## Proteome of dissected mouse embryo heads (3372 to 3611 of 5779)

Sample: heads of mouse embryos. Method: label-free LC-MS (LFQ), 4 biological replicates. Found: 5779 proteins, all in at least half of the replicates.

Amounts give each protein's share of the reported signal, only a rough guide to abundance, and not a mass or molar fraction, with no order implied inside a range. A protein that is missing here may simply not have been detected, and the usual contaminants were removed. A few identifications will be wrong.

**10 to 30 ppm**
Abcd3 (ATP-binding cassette sub-family D member 3); Abt1 (Activator of basal transcription 1); Acadvl (Very long-chain specific acyl-CoA dehydrogenase, mitochondrial); Acbd6 (Acyl-CoA-binding domain-containing protein 6); Acsl1 (Long-chain-fatty-acid--CoA ligase 1); Actr10 (Actin-related protein 10); Actr5 (Actin-related protein 5); Ada (Adenosine deaminase); Akt2 (RAC-beta serine/threonine-protein kinase); Aldh4a1 (Delta-1-pyrroline-5-carboxylate dehydrogenase, mitochondrial); Alpl (Alkaline phosphatase, tissue-nonspecific isozyme); Apaf1 (Apoptotic protease-activating factor 1).
Atp6ap1 (V-type proton ATPase subunit S1); Bckdhb (2-oxoisovalerate dehydrogenase subunit beta, mitochondrial); Bend3 (BEN domain-containing protein 3); Cc2d1b (Coiled-coil and C2 domain-containing protein 1B); Ccz1 (Vacuolar fusion protein CCZ1 homolog); Cd81 (CD81 antigen); Cdh11 (Cadherin-11); Cdk5 (Cyclin-dependent kinase 5); Cecr2 (Chromatin remodeling regulator CECR2); Cetn2 (Centrin-2); Chd1l (Chromodomain-helicase-DNA-binding protein 1-like); Ciz1 (Cip1-interacting zinc-finger protein).
Cmss1 (Protein CMSS1); Cntfr (Ciliary neurotrophic factor receptor subunit alpha); Colec12 (Collectin-12); Commd1 (COMM domain-containing protein 1); Commd3 (COMM domain-containing protein 3); Coq3 (Ubiquinone biosynthesis O-methyltransferase, mitochondrial); Coq6 (Ubiquinone biosynthesis monooxygenase COQ6, mitochondrial); Cript (Cysteine-rich PDZ-binding protein); Dbr1 (Lariat debranching enzyme); Dctd (Deoxycytidylate deaminase); Dhrs7b (Dehydrogenase/reductase SDR family member 7B); Diablo (Diablo IAP-binding mitochondrial protein).
Dnajc19 (Mitochondrial import inner membrane translocase subunit TIM14); Dnajc5 (DnaJ homolog subfamily C member 5); Dock6 (Dedicator of cytokinesis protein 6); Drosha (Ribonuclease 3); Dym (Dymeclin); Ecd (Protein ecdysoneless homolog); Ece1 (Endothelin-converting enzyme 1); Ect2 (Protein ECT2); Efnb1 (Ephrin-B1); Eipr1 (EARP and GARP complex-interacting protein 1); Elf2 (E74-like factor 2); Elmo2 (Engulfment and cell motility protein 2).
Elovl5 (Very long chain fatty acid elongase 5); Emc3 (ER membrane protein complex subunit 3); Emc7 (Endoplasmic reticulum membrane protein complex subunit 7); Enoph1 (Enolase-phosphatase E1); Exoc2 (Exocyst complex component 2); Fbxl19 (F-box/LRR-repeat protein 19); Fgd1 (FYVE, RhoGEF and PH domain-containing protein 1); Fhl3 (Four and a half LIM domains protein 3); Fignl2 (Fidgetin-like protein 2); Fkbp15 (FK506-binding protein 15); Ftsj1 (tRNA (cytidine(32)/guanosine(34)-2'-O)-methyltransferase); Gatad1 (GATA zinc finger domain-containing protein 1).
Gga1 (ADP-ribosylation factor-binding protein GGA1); Gins3 (DNA replication complex GINS protein PSF3); Gkap1 (G kinase-anchoring protein 1); Glrx (Glutaredoxin-1); Gmppa (Mannose-1-phosphate guanylyltransferase regulatory subunit alpha); Gna13 (Guanine nucleotide-binding protein subunit alpha-13); Gng12 (Guanine nucleotide-binding protein G(I)/G(S)/G(O) subunit gamma-12); Golga4 (Golgin subfamily A member 4); Golim4 (Golgi integral membrane protein 4); Gosr1 (Golgi SNAP receptor complex member 1); Gpaa1 (GPI-anchor transamidase component GPAA1); Gpx8 (Probable glutathione peroxidase 8).
Haus3 (HAUS augmin-like complex subunit 3); Hdac3 (Histone deacetylase 3); Hmgcr (3-hydroxy-3-methylglutaryl-coenzyme A reductase); Hspa12b (Heat shock 70 kDa protein 12B); Ier3ip1 (Immediate early response 3-interacting protein 1); Ints14 (Integrator complex subunit 14); Itga3 (Integrin alpha-3); Jag1 (Protein jagged-1); Keap1 (Kelch-like ECH-associated protein 1); Kif1b (Kinesin-like protein KIF1B); Kifbp (KIF-binding protein); Klc4 (Kinesin light chain 4).
Klhdc2 (Kelch domain-containing protein 2); Klhl22 (Kelch-like protein 22); Ldah (Lipid droplet-associated hydrolase); Leng8 (Leukocyte receptor cluster member 8 homolog); Lgalsl (Galectin-related protein); Limch1 (LIM and calponin homology domains-containing protein 1); Lrrfip2 (Leucine-rich repeat flightless-interacting protein 2); Lsm5 (U6 snRNA-associated Sm-like protein LSm5); Map3k7 (Mitogen-activated protein kinase kinase kinase 7); Mcam (Cell surface glycoprotein MUC18); Meaf6 (Chromatin modification-related protein MEAF6); Med4 (Mediator of RNA polymerase II transcription subunit 4).
Mfn1 (Mitofusin-1); Mios (GATOR2 complex protein MIOS); Mipep (Mitochondrial intermediate peptidase); Mlst8 (Target of rapamycin complex subunit LST8); Mmtag2 (Multiple myeloma tumor-associated protein 2 homolog); Mov10 (Putative helicase MOV-10); Mphosph6 (M-phase phosphoprotein 6); Mphosph8 (M-phase phosphoprotein 8); Mrpl14 (Large ribosomal subunit protein uL14m); Mrps21 (Small ribosomal subunit protein bS21m); Mrps26 (Small ribosomal subunit protein mS26); Mrps6 (Small ribosomal subunit protein bS6m).
Msmo1 (Methylsterol monooxygenase 1); Mta3 (Metastasis-associated protein MTA3); Mtarc2 (Mitochondrial amidoxime reducing component 2); Mtmr3 (Phosphatidylinositol-3,5-bisphosphate 3-phosphatase MTMR3); Mtnd1 (NADH-ubiquinone oxidoreductase chain 1); Mycbp2 (E3 ubiquitin-protein ligase MYCBP2); Naa11 (N-alpha-acetyltransferase 11); Naa16 (N-alpha-acetyltransferase 16, NatA auxiliary subunit); Naf1 (H/ACA ribonucleoprotein complex non-core subunit NAF1); Nbas (Neuroblastoma amplified sequence); Ncapd3 (Condensin-2 complex subunit D3); Ndufb11 (NADH dehydrogenase [ubiquinone] 1 beta subcomplex subunit 11, mitochondrial).
Ndufs6 (NADH dehydrogenase [ubiquinone] iron-sulfur protein 6, mitochondrial); Necap1 (Adaptin ear-binding coat-associated protein 1); Nedd1 (Protein NEDD1); Nfkb1 (Nuclear factor NF-kappa-B p105 subunit); Nfxl1 (Nuclear transcription factor, X-box binding-like 1); Niban2 (Protein Niban 2); Osbpl11 (Oxysterol-binding protein-related protein 11); Ovca2 (Esterase OVCA2); Pam16 (Mitochondrial import inner membrane translocase subunit TIM16); Pcgf2 (Polycomb group RING finger protein 2); Pcyt2 (Ethanolamine-phosphate cytidylyltransferase); Pdcl (Phosducin-like protein).
Pdxp (Chronophin); Pex5 (Peroxisomal targeting signal 1 receptor); Phf10 (PHD finger protein 10); Phf14 (PHD finger protein 14); Phf23 (PHD finger protein 23); Pik3c2a (Phosphatidylinositol 4-phosphate 3-kinase C2 domain-containing subunit alpha); Plekha7 (Pleckstrin homology domain-containing family A member 7); Plxnb1 (Plexin-B1); Pml (Protein PML); Pms1 (PMS1 homolog 1, mismatch repair system component); Polr1f (DNA-directed RNA polymerase I subunit RPA43); Polr2d (DNA-directed RNA polymerase II subunit RPB4).
Polr3e (DNA-directed RNA polymerase III subunit RPC5); Polr3f (DNA-directed RNA polymerase III subunit RPC6); Ppp3ca (Protein phosphatase 3 catalytic subunit alpha); Praf2 (PRA1 family protein 2); Preb (Guanine nucleotide-exchange factor SEC12); Prkar2a (cAMP-dependent protein kinase type II-alpha regulatory subunit); Prorsd1 (Prolyl-tRNA synthetase associated domain-containing protein 1); Psmf1 (Proteasome inhibitor PI31 subunit); Ptar1 (Protein prenyltransferase alpha subunit repeat containing 1); Ptges2 (Prostaglandin E synthase 2); Pus7l (Pseudouridylate synthase PUS7L); Pygl (Glycogen phosphorylase, liver form).
Q6PIU9 (Uncharacterized protein FLJ45252 homolog); R3hcc1 (R3H and coiled-coil domain-containing protein 1); Rab34 (Ras-related protein Rab-34); Rab35 (Ras-related protein Rab-35); Rab9a (Ras-related protein Rab-9A); Rabl6 (Rab-like protein 6); Rai1 (Retinoic acid-induced protein 1); Rars2 (Probable arginine--tRNA ligase, mitochondrial); Rbms2 (RNA-binding motif, single-stranded-interacting protein 2); Rbmx (RNA-binding motif protein, X chromosome); Reps1 (RalBP1-associated Eps domain-containing protein 1); Rhpn2 (Rhophilin-2).
Rnaseh2c (Ribonuclease H2 subunit C); Rpia (Ribose-5-phosphate isomerase); Rragc (Ras-related GTP-binding protein C); Rrp8 (Ribosomal RNA-processing protein 8); Sall1 (Sal-like protein 1); Sap30bp (SAP30-binding protein); Scamp1 (Secretory carrier-associated membrane protein 1); Scly (Selenocysteine lyase); Sel1l (Protein sel-1 homolog 1); Selenot (Thioredoxin reductase-like selenoprotein T); Sestd1 (SEC14 domain and spectrin repeat-containing protein 1); Sigmar1 (Sigma non-opioid intracellular receptor 1).
Sinhcaf (SIN3-HDAC complex-associated factor); Ska3 (SKA complex subunit 3); Slain2 (SLAIN motif-containing protein 2); Slc25a20 (Mitochondrial carnitine/acylcarnitine carrier protein); Slc25a24 (Mitochondrial adenyl nucleotide antiporter SLC25A24); Slc27a3 (Long-chain fatty acid transport protein 3); Slc39a7 (Zinc transporter SLC39A7); Slc4a1 (Band 3 anion transport protein); Slc7a5 (Large neutral amino acids transporter small subunit 1); Slc7a6os (Probable RNA polymerase II nuclear localization protein SLC7A6OS); Smap1 (Stromal membrane-associated protein 1); Smarcd2 (SWI/SNF-related matrix-associated actin-dependent regulator of chromatin subfamily D member 2).
Snf8 (Vacuolar-sorting protein SNF8); Snip1 (Smad nuclear-interacting protein 1); Snx4 (Sorting nexin-4); Sox3 (Transcription factor SOX-3); Sp1 (Transcription factor Sp1); Spag9 (C-Jun-amino-terminal kinase-interacting protein 4); Sqstm1 (Sequestosome-1); Srpk2 (SRSF protein kinase 2); Ss18 (Protein SSXT); Sufu (Suppressor of fused homolog); Sun1 (SUN domain-containing protein 1); Synj2bp (Synaptojanin-2-binding protein).
Sypl1 (Synaptophysin-like protein 1); Tab1 (TGF-beta-activated kinase 1 and MAP3K7-binding protein 1); Taf10 (Transcription initiation factor TFIID subunit 10); Taf6 (Transcription initiation factor TFIID subunit 6); Taok1 (Serine/threonine-protein kinase TAO1); Tbpl1 (TATA box-binding protein-like 1); Tenm4 (Teneurin-4); Tfb1m (Dimethyladenosine transferase 1, mitochondrial); Tlk1 (Serine/threonine-protein kinase tousled-like 1); Tmem258 (Dolichyl-diphosphooligosaccharide--protein glycosyltransferase subunit TMEM258); Tmtc3 (Protein O-mannosyl-transferase TMTC3); Tnrc6a (Trinucleotide repeat-containing gene 6A protein).
Tom1 (Target of Myb1 membrane trafficking protein); Tram1 (Translocating chain-associated membrane protein 1); Trappc11 (Trafficking protein particle complex subunit 11); Trim27 (Zinc finger protein RFP); Trio (Triple functional domain protein); Trip6 (Thyroid receptor-interacting protein 6); Tsc22d1 (TSC22 domain family protein 1); Ube2a (Ubiquitin-conjugating enzyme E2 A); Ufm1 (Ubiquitin-fold modifier 1); Uqcrh (Cytochrome b-c1 complex subunit 6, mitochondrial); Usp11 (Ubiquitin carboxyl-terminal hydrolase 11); Usp36 (Ubiquitin carboxyl-terminal hydrolase 36).
Usp8 (Ubiquitin carboxyl-terminal hydrolase 8); Vamp7 (Vesicle-associated membrane protein 7); Vps51 (Vacuolar protein sorting-associated protein 51 homolog); Washc2 (WASH complex subunit 2); Wdr45b (WD repeat domain phosphoinositide-interacting protein 3); Yju2 (Splicing factor YJU2); Zdhhc13 (Palmitoyltransferase ZDHHC13); Znf24 (Zinc finger protein 24); Znf330 (Zinc finger protein 330); Znf568 (Zinc finger protein 568); Znf609 (Zinc finger protein 609); Znf629 (Zinc finger protein 629).